# AP-4 complex subunit epsilon (At1g31730) in Arabidopsis thaliana [Q8L7A9]

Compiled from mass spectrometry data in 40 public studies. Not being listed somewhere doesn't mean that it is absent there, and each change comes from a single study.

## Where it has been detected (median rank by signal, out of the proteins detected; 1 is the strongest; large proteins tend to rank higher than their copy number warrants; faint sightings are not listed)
- leaf epidermis (Arabidopsis thaliana with Fusarium graminearum) [#980 of 3600 (1 study)]
- seed [#1500 of 7800 (1 study)]
- cell suspension culture [#1200 of 4800 (1 study)]
- root [#1500 of 5700 (6 studies, 510 to 2000)]
- leaf epidermis [#1200 of 3700 (1 study)]
- shoot [#1300 of 4400 (5 studies, 840 to 2300)]
- whole plant [#1800 of 4600 (5 studies, 1300 to 2800)]
- seedling [#1800 of 4700 (13 studies, middle half 1400 to 2000)]
- cultured cells [#1600 of 3500 (3 studies, 1500 to 2500)]
- rosette [#2100 of 4600 (2 studies, 2100 to 2200)]
- leaf [#1900 of 3100 (3 studies, 1800 to 2000)]
- dry seed [#1900 of 2800 (1 study)]
- mature pollen [#2500 of 3700 (1 study)]

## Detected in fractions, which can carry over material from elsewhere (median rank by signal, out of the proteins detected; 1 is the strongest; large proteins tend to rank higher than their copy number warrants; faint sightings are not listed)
- cultured cells, clathrin-coated vesicles [#6 of 3400 (1 study)]
- cell suspension culture, soluble fraction [#1000 of 6000 (1 study)]
- seed, polysomes [#1500 of 6400 (1 study)]
- seed, monosomes [#1600 of 6300 (1 study)]

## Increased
- Arabidopsis thaliana Col-0 plants; nitrogen starvation vs control with nitrogen: 2x (n=4)
- Arabidopsis thaliana plants; nitrogen starvation vs control with nitrogen, in atg7 knockout: 1.6x (n=4)

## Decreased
- Arabidopsis thaliana Col-0 plants; carbon starvation vs control with carbon: 2.3x (n=4)
- Arabidopsis thaliana plants; carbon starvation vs control with carbon, in atg8 nine-gene mutant: 1.8x (n=4)

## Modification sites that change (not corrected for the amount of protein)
- K525 ubiquitination (K-ε-GG) (Q8L7A9): 10-day-old Arabidopsis thaliana seedlings; dexamethasone (10 µM, 6 h, VND7 induction) vs mock, in VND7-VP16-GR line: quantified only in VND7 DEX (n=4)